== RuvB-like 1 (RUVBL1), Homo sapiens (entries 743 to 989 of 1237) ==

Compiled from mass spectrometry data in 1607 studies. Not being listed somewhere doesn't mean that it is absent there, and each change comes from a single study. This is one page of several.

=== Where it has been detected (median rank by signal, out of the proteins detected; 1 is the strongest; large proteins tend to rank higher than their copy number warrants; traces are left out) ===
skull bone marrow: rank 1000 of 4300 (1 study)
microglia: rank 1400 of 7200 (1 study)
glomeruli: rank 1000 of 4000 (2 studies, 900 to 1100)
foreskin fibroblasts: rank 880 of 3000 (3 studies, 690 to 1100)
blood platelets: rank 810 of 2600 (4 studies, 760 to 1100)
urinary bladder: rank 890 of 3100 (2 studies, 700 to 1100)
prefrontal cortex: rank 1500 of 8500 (1 study)
heart left ventricle: rank 1100 of 4300 (4 studies, 930 to 1400)
rectal cancer: rank 1000 of 4000 (1 study)
colon mucosa: rank 990 of 3700 (4 studies, 620 to 1100)
amniotic fluid cells: rank 850 of 2700 (1 study)
pleura: rank 1200 of 5500 (1 study)
HFF cells infected with parasites (Toxoplasma gondii with Homo sapiens): rank 1000 of 4000 (1 study)
pancreas: rank 980 of 3600 (6 studies, 770 to 1800)
Huh-7 Lunet cells: rank 860 of 2700 (1 study)
temporal artery: rank 1100 of 4200 (1 study)
esophagus: rank 870 of 2800 (6 studies, 580 to 1100)
placenta: rank 660 of 1600 (3 studies, 570 to 700)
skull: rank 1100 of 4200 (2 studies, 740 to 1400)
adipose tissue mast cells: rank 910 of 3000 (1 study)
melanoma tumor: rank 870 of 2700 (1 study)
substantia nigra: rank 950 of 3200 (4 studies, 670 to 1200)
brain: rank 1100 of 4500 (4 studies, 870 to 1500)
left atrium: rank 1200 of 5300 (1 study)
kidney cortex: rank 940 of 3100 (3 studies, 430 to 1400)
blood: rank 520 of 950 (3 studies, 380 to 650)
kidney: rank 940 of 3100 (8 studies, middle half 850 to 1100)
RMG-1 cells: rank 860 of 2500 (1 study)
mature monocyte-derived dendritic cells (Homo sapiens with human herpesvirus 2): rank 1100 of 3800 (1 study)
breast lobules: rank 520 of 900 (1 study)
meningioma: rank 700 of 1600 (2 studies, 680 to 710)
colon: rank 1200 of 4300 (9 studies, middle half 780 to 1200)
low-density neutrophils: rank 1000 of 3200 (1 study)
ileum: rank 1000 of 3500 (1 study)
NUGC-4 cells: rank 860 of 2300 (1 study)
neutrophils: rank 960 of 2900 (5 studies, 630 to 1300)
ovary: rank 1100 of 3600 (2 studies, 650 to 1500)
temporal cortex: rank 1200 of 4800 (2 studies, 1100 to 1400)
mitral valve: rank 980 of 3000 (1 study)
adrenal medulla: rank 880 of 2400 (1 study)
monocyte-derived mature dendritic cells (Homo sapiens with Human alphaherpesvirus 2): rank 1100 of 3900 (1 study)
spleen: rank 1000 of 3200 (1 study)
skin: rank 1100 of 3400 (11 studies, middle half 720 to 1200)
thrombus: rank 760 of 1800 (2 studies, 550 to 970)
monocyte-derived mature dendritic cells (Homo sapiens with Human alphaherpesvirus 1): rank 1100 of 3900 (1 study)
duodenum: rank 620 of 1200 (1 study)
stratum corneum: rank 1100 of 3500 (1 study)
sonicate fluid: rank 970 of 2700 (1 study)
exocrine pancreas parenchyma: rank 930 of 2500 (1 study)
monocyte-derived mature dendritic cells: rank 1200 of 3900 (1 study)
jejunal mucosa: rank 1500 of 6400 (1 study)
premotor cortex: rank 1200 of 3700 (1 study)
3D intestinal model: rank 620 of 1100 (1 study)
right atrial appendage: rank 1200 of 3900 (1 study)
skin dermal-epidermal junction: rank 580 of 920 (1 study)
medulla oblongata: rank 1000 of 2900 (1 study)
lung alveoli: rank 790 of 1700 (1 study)
meninges: rank 1000 of 2800 (2 studies, 920 to 1100)
lens: rank 610 of 980 (1 study)
monocyte-derived dendritic cells: rank 890 of 2100 (1 study)
myocardium: rank 1000 of 2800 (1 study)
mature monocyte-derived dendritic cells (Homo sapiens with human herpesvirus 1): rank 1200 of 3800 (1 study)
white matter: rank 1100 of 3100 (4 studies, 890 to 1200)
Purkinje cells: rank 1200 of 3400 (1 study)
tumor-associated macrophages: rank 1400 of 4700 (2 studies, 910 to 1800)
gastric tumor tissue immune cells: rank 800 of 1600 (1 study)
aortic valve: rank 1200 of 3800 (1 study)
occipital artery: rank 1300 of 4200 (1 study)
interventricular septum: rank 1500 of 5400 (1 study)
hepatocyte-like cells: rank 1200 of 3300 (1 study)
mature monocyte-derived dendritic cells: rank 1300 of 3800 (1 study)
fibroblastic foci: rank 920 of 2000 (2 studies, 810 to 1000)
esophageal epithelium: rank 1000 of 2500 (1 study)
colon submucosa/wall: rank 1100 of 3000 (1 study)
pancreatic tumor stroma: rank 920 of 1900 (1 study)
anus: rank 1100 of 2600 (1 study)
menstrual blood-derived mesenchymal stem cells: rank 760 of 1300 (1 study)
carotid atherosclerotic plaque: rank 1400 of 4400 (1 study)
myotubes: rank 1100 of 2500 (3 studies, 540 to 1100)
trigeminal ganglion: rank 1000 of 2300 (1 study)
liver: rank 1500 of 4700 (21 studies, middle half 1200 to 1800)
pancreatic islets: rank 1500 of 4700 (3 studies, 900 to 1500)
intracellular in epithelial cells (Pseudomonas aeruginosa with Homo sapiens): rank 1400 of 4200 (1 study)
prostate: rank 1100 of 2500 (3 studies, 470 to 1600)
intervertebral disc (Homo sapiens with Mycobacterium tuberculosis): rank 810 of 1400 (1 study)
glomerulus: rank 930 of 1800 (4 studies, 770 to 1100)
subcutaneous adipose tissue: rank 1400 of 3900 (3 studies, 1100 to 1700)
HepaRG cells: rank 1000 of 2200 (3 studies, 700 to 1100)
3D intestinal model (Homo sapiens with Entamoeba histolytica): rank 770 of 1200 (1 study)
occipital cortex: rank 1400 of 3800 (1 study)
heart: rank 1300 of 3500 (4 studies, 650 to 1600)
middle temporal gyrus: rank 1300 of 3200 (1 study)
monocyte-derived macrophages: rank 1500 of 4300 (9 studies, middle half 1100 to 1800)
oral squamous cell carcinoma tissue: rank 920 of 1700 (1 study)
gingiva: rank 850 of 1400 (1 study)
skeletal muscle fibers: rank 1100 of 2400 (2 studies, 580 to 1600)
mural thrombus: rank 940 of 1700 (1 study)
jejunal enterocytes: rank 1800 of 6200 (1 study)
mature scar: rank 870 of 1400 (1 study)
primary hepatocytes: rank 1700 of 5400 (2 studies, 1500 to 1900)
soleus muscle: rank 1400 of 3600 (1 study)
chorionic villi: rank 920 of 1500 (1 study)
proximal colon: rank 930 of 1600 (1 study)
distal colon: rank 940 of 1600 (1 study)
liver spheroids: rank 1800 of 5900 (1 study)
endometrial stromal cells: rank 850 of 1300 (1 study)
drain fluid: rank 920 of 1500 (1 study)
sensorimotor cortex: rank 1400 of 3200 (1 study)
cerebral cortex: rank 1600 of 4600 (6 studies, 320 to 2100)
left ventricle myocardium: rank 1300 of 2700 (2 studies, 1100 to 1500)
hippocampus: rank 1600 of 4200 (3 studies, 1200 to 2600)
temporal lobe: rank 1500 of 3800 (1 study)
appendix: rank 1100 of 2000 (1 study)
outer annulus fibrosus: rank 950 of 1500 (1 study)
lymph node perfusate: rank 950 of 1500 (1 study)
sputum: rank 1200 of 2200 (2 studies, 1100 to 1200)
ocular surface: rank 990 of 1600 (1 study)
visceral adipose tissue: rank 1200 of 2400 (2 studies, 1100 to 1300)
gastric tumor tissue: rank 960 of 1500 (1 study)
frontal cortex: rank 1600 of 3900 (4 studies, 1300 to 1800)
type 1 skeletal muscle fibers: rank 1100 of 1900 (1 study)
skeletal muscle: rank 1400 of 3200 (7 studies, 730 to 2700)
thyroid: rank 1100 of 1900 (3 studies, 1100 to 1300)
femoral artery: rank 1600 of 3600 (1 study)
amygdala: rank 1100 of 1700 (1 study)
surgical drain fluid: rank 1100 of 1700 (1 study)
parietal cortex: rank 1700 of 3700 (1 study)
hepatocyte spheroids: rank 1600 of 3200 (3 studies, 1500 to 1800)
type 2 skeletal muscle fibers: rank 1200 of 1900 (1 study)
cervical squamous cell carcinoma cells: rank 2300 of 6300 (1 study)
infrarenal aorta: rank 1400 of 2300 (1 study)
amnion: rank 1300 of 2100 (1 study)
pancreatic stroma: rank 1300 of 2000 (1 study)
metastatic tumor: rank 1300 of 2100 (1 study)
macrophages: rank 1800 of 3600 (2 studies, 1500 to 2100)
induced hepatocytes: rank 2400 of 5900 (1 study)
dorsolateral prefrontal cortex: rank 1600 of 2800 (1 study)
uterine fluid: rank 1500 of 2400 (1 study)
motor cortex: rank 1700 of 3000 (1 study)
hepatocytes: rank 1900 of 3500 (7 studies, 1500 to 2000)
CA1 region of hippocampus: rank 2400 of 5300 (1 study)
right ventricle myocardium: rank 1700 of 2600 (1 study)
intestine: rank 1700 of 2600 (1 study)
muscle-tendon tissue: rank 2000 of 3000 (1 study)
entorhinal cortex: rank 2700 of 4800 (1 study)
perirhinal cortex: rank 2800 of 4900 (1 study)

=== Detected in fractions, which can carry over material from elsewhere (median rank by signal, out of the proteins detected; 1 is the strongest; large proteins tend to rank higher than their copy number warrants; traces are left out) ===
HEK293T cells, gel filtration complex fractions: rank 71 of 1500 (1 study)
MIA PaCa-2 cells, membranes: rank 90 of 2300 (1 study)
Expi293F cells, extracellular vesicles: rank 110 of 2900 (1 study)
SU-DHL-5 cells, chromatin: rank 120 of 3400 (1 study)
HEK293 cells, soluble fraction: rank 140 of 4300 (1 study)
HEK293F cells, nucleus: rank 160 of 5100 (1 study)
SH-SY5Y cells, extracellular neuromelanin-like granules: rank 95 of 1900 (1 study)
HEK293 cells, chromatin: rank 150 of 4500 (1 study)
HEK293F cells, cytoplasm: rank 180 of 5700 (1 study)
REH cells, nucleus: rank 95 of 1400 (1 study)
KE-37 cells, centrosomes: rank 150 of 3000 (1 study)
KBM-7 cells, chromatin: rank 150 of 3200 (1 study)
HEK293 cells, cytosol: rank 130 of 2200 (2 studies, 90 to 170)
HEK293 cells, nucleoplasm: rank 170 of 3700 (2 studies, 120 to 220)
foreskin fibroblasts, nucleus: rank 210 of 4500 (1 study)
fetal cortex cerebroids, soluble ECM fraction: rank 170 of 2800 (1 study)
MT-2 cells, culture medium (Homo sapiens with human T-lymphotropic virus 1): rank 92 of 830 (1 study)
HEK293F cells, cytosol: rank 170 of 2900 (1 study)
HEK293 cells, Sarkosyl-soluble fraction: rank 200 of 3300 (1 study)
naive pluripotent stem cells, chromatin: rank 260 of 5600 (1 study)
C-33 A cells, cytoplasm: rank 170 of 2300 (1 study)
U-87 MG cells, extracellular vesicles: rank 52 of 210 (1 study)
iPSC-derived cardiac fibroblast matrix, decellularized extracellular matrix: rank 290 of 5700 (1 study)
BEAS-2B cells, nucleus: rank 230 of 3600 (1 study)
RPE1 cells, chromatin: rank 260 of 4600 (1 study)
virions (Human betaherpesvirus 5 with Homo sapiens): rank 190 of 2300 (2 studies, 44 to 330)
LNCaP cells, extracellular vesicles: rank 240 of 3800 (1 study)
H1703 cells, culture medium: rank 130 of 1100 (1 study)
COLO 205 cells, extracellular vesicles: rank 190 of 2100 (1 study)
LAPC-4 cells, extracellular vesicles: rank 310 of 5600 (1 study)
HEK293T cells, extracellular vesicles: rank 200 of 2300 (4 studies, 150 to 610)
metastatic melanoma tissue, extracellular vesicles: rank 330 of 6000 (1 study)
DiFi cells, extracellular nanoparticles: rank 160 of 1300 (1 study)
HIPEC cells, extracellular vesicles (Homo sapiens with Human betaherpesvirus 5): rank 200 of 2300 (1 study)
HCT116 cells, extracellular vesicles: rank 190 of 1800 (1 study)
SK-OV-3 cells, extracellular vesicles: rank 150 of 1200 (1 study)
engineered vascular tissue, ECM-enriched extract (guanidine): rank 400 of 7800 (1 study)
rhabdomyosarcoma cells, membranes: rank 300 of 4500 (1 study)
HCT116 cells, cytoplasm: rank 250 of 3000 (2 studies, 180 to 320)
BLaER1 cells, chromatin: rank 330 of 4800 (1 study)
fibroblasts, cytosol: rank 370 of 6100 (1 study)
Jurkat cells, nucleus: rank 210 of 1900 (1 study)
HEK293T cells, FUS droplets: rank 240 of 2400 (1 study)
MDA-MB-231 cells, nucleus: rank 330 of 4600 (1 study)
fibroblasts, cytosol (Homo sapiens with Murine respirovirus): rank 380 of 5900 (1 study)
NGP cells, plasma membrane: rank 370 of 5500 (1 study)
HIPEC cells, extracellular vesicles: rank 240 of 2200 (1 study)
LoVo cells, extracellular vesicles: rank 230 of 2000 (1 study)
iPSC-derived cortical neurons, insoluble fraction: rank 300 of 3200 (1 study)
pancreatic cancer cell lines, culture medium: rank 340 of 4100 (1 study)
kidney organoids, cellular fraction: rank 340 of 4100 (1 study)
MCF-7 cells, extracellular vesicles: rank 240 of 2100 (3 studies, 230 to 490)
HAP1 cells, nucleus: rank 260 of 2400 (1 study)
MOLM-14 cells, extracellular vesicles: rank 290 of 2800 (1 study)
MHCC97L cells, extracellular vesicles: rank 210 of 1500 (1 study)
MIA PaCa-2 cells, culture medium: rank 280 of 2600 (2 studies, 180 to 370)
BJAB cells, cell surface: rank 170 of 940 (1 study)
primary NK cells, extracellular vesicles: rank 230 of 1700 (1 study)
HEK293 cells, culture medium: rank 280 of 2500 (1 study)
Huh7 cells, nucleus: rank 360 of 4200 (1 study)
HCT116 cells, membranes: rank 310 of 3100 (2 studies, 290 to 330)
NB-EBC1 cells, plasma membrane: rank 400 of 5000 (1 study)
virions (Zaire ebolavirus with Homo sapiens): rank 340 of 3300 (1 study)
HCC4018 cells, culture medium: rank 220 of 1500 (1 study)
U2OS cells, nucleus: rank 290 of 2300 (2 studies, 220 to 350)
HEK293 cells, polysome fractions 9-10: rank 320 of 2900 (1 study)
MHCCLM3 cells, extracellular vesicles: rank 230 of 1500 (1 study)
HCT116 cells, nucleus: rank 340 of 3100 (4 studies, 160 to 390)
MDA-MB-231 cells, cytosol: rank 400 of 4200 (1 study)
K562 cells, extracellular vesicles: rank 260 of 1700 (2 studies, 230 to 280)
MEG-01 cells, secretome: rank 300 of 2300 (1 study)
keratinocytes, integrin adhesion complexes: rank 240 of 1500 (1 study)
SW480 cells, extracellular vesicles: rank 250 of 1600 (2 studies, 210 to 290)
A549 cells, early endosomes (Homo sapiens with Influenza A virus): rank 550 of 7400 (1 study)
brain microvascular endothelial cells, extracellular vesicles: rank 300 of 2200 (2 studies, 190 to 410)
IMR-90 cells, soluble fraction: rank 540 of 7100 (1 study)
T128 cells, cell surface: rank 340 of 2800 (1 study)
HT-29 cells, extracellular vesicles: rank 310 of 2300 (1 study)
fetal cortex cerebroids, cellular CHAPS-soluble fraction: rank 350 of 2700 (1 study)
lung cancer cell lines, culture medium: rank 430 of 4100 (1 study)
brain microvascular endothelial cells, culture medium: rank 280 of 1700 (1 study)
engineered vascular tissue, soluble extract: rank 610 of 8100 (1 study)
AC16 cells, extracellular vesicles: rank 310 of 2000 (1 study)
brain microvascular endothelial cells, extracellular vesicles (Homo sapiens with Escherichia coli): rank 240 of 1200 (1 study)
breast fibroblasts, extracellular vesicles: rank 230 of 1100 (1 study)
MIHA cells, extracellular vesicles: rank 290 of 1800 (1 study)
K562 cells, NP-40-soluble fraction: rank 520 of 5400 (1 study)
Huh7 cells, culture medium: rank 270 of 1400 (1 study)
colorectal cancer cell lines, culture medium: rank 450 of 4100 (1 study)
HD-MB03 cells, nucleus: rank 330 of 2200 (1 study)
HCT116 cells, culture medium: rank 350 of 2400 (2 studies, 310 to 400)
PC-3 cells, extracellular vesicles: rank 430 of 3600 (1 study)
PANC-1 cells, extracellular vesicles: rank 370 of 2500 (1 study)
OE21 cells, culture medium: rank 260 of 1200 (1 study)
pancreatic cancer cell lines, nucleus: rank 390 of 2800 (1 study)
A549 cells, late endosomes (Homo sapiens with Influenza A virus): rank 630 of 7200 (1 study)
HEK293T cells, lysosomes: rank 390 of 2700 (1 study)
U2OS cells, chromatin: rank 450 of 3600 (2 studies, 360 to 540)
NBL-S cells, plasma membrane: rank 520 of 4800 (1 study)
vascular smooth muscle cells, extracellular vesicles: rank 470 of 3900 (1 study)
AGS cells, extracellular vesicles (Homo sapiens with Helicobacter pylori): rank 300 of 1600 (1 study)